== Proteins co-purifying with tagged TcNTF2L in Trypanosoma cruzi Dm28c ==

TcNTF2L is a T. cruzi protein with an NTF2-like domain, a fold shared by the nuclear transport factor NTF2 and by the Mex67–Mtr2 mRNA export receptor. A tagged version was affinity-purified from cultured Dm28c cells and compared with untagged wild-type cells processed in the same way.

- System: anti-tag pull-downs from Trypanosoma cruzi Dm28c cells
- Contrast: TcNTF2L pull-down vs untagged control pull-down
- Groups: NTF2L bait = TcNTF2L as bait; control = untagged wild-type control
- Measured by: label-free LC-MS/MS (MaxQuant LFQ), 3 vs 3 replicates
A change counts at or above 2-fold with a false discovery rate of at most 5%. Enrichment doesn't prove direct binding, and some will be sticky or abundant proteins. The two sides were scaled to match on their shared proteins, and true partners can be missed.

Of 60 proteins compared, 34 were enriched.

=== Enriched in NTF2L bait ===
gene	protein_name	fold	q
TcCLB.503833.50	Putative vacuolar protein	110x	0.0002
TcCLB.511051.50	40S ribosomal protein S4, putative	84x	0.0005
TcCLB.508461.140	polyadenylate-binding protein, putative	44x	0.0002
TcCLB.510755.120	RNA-binding protein, putative	42x	0.0001
TcCLB.511367.220	NTF2 domain-containing protein	24x	0.0001
TcCLB.509825.14	40S ribosomal protein SA, putative	21x	0.0007
TcCLB.511285.120	ATP-dependent RNA helicase HEL67	5x	3e-05

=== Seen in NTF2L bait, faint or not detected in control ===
gene_name	protein_name	replicates_detected
TcCLB.510877.40	DNA/RNA-binding protein Alba-like domain-containing protein	3/3
TcCLB.511139.20	40S ribosomal protein S11, putative	3/3
TcCLB.509317.60	RNA-binding protein, putative	3/3
TcCLB.508909.20	GMP reductase	3/3
TcCLB.508355.330	ATP-dependent RNA helicase	3/3
TcCLB.511287.40	40S ribosomal protein S2, putative	3/3
TcCLB.509151.140	60S ribosomal protein L23a, putative	3/3
TcCLB.511109.130	heterogeneous nuclear ribonucleoprotein H/F, putative	3/3
TcCLB.511727.160	polypyrimidine tract-binding protein, putative	3/3
TcCLB.511527.34	60S ribosomal protein L8, putative	3/3
TcCLB.511727.290	nuclear RNA binding domain	3/3
TcCLB.507765.60	40S ribosomal protein S21, putative	3/3
Tc00.1047053511001.9/Tc00.1047053503635.59	Small ribosomal subunit protein eS1B	3/3
TcCLB.509859.40	metallo-peptidase, Clan MF, Family M17, putative	3/3
TcCLB.506829.39	ribosomal protein S7, putative	3/3
TcCLB.508197.10	60S ribosomal protein L11, putative	3/3
Tc00.1047053506959.30	ATP-dependent DEAD/H RNA helicase, putative	3/3
TcCLB.510579.80	60S ribosomal protein L10, putative	3/3
TcCLB.510089.110	mitochondrial RNA binding complex 1 subunit, putative	3/3
TcCLB.511729.40	60S ribosomal protein L9, putative	3/3
TcCLB.509167.140	RNA-binding protein 42 (RNA-binding motif protein 42), putative	3/3
TcCLB.507513.70	40S ribosomal protein S16, putative	3/3
TcCLB.511211.130	receptor for activated C kinase 1, putative	3/3
TcCLB.507093.300	Kinesin	3/3
TcCLB.511903.110	40S ribosomal protein S8, putative	3/3
TcCLB.510101.350	Uncharacterized protein	3/3
TcCLB.511317.30	regulator of nonsense transcripts 1	3/3

Enriched proteins are dominated by RNA-binding factors such as poly(A)-binding protein, HEL67 and another RNA helicase, an Alba-domain protein, polypyrimidine tract-binding protein and an hnRNP H/F homolog, along with many ribosomal proteins, pointing to mRNA-protein particles. An NTF2 domain-containing protein is among the strongest hits.